## LPG O-16:1

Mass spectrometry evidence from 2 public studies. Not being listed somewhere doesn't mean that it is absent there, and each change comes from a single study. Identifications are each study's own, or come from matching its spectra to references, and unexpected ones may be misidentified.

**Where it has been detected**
intestinal lumen (Homo sapiens)	1 study
stool (Homo sapiens)	1 study
feces (Mus musculus)	1 study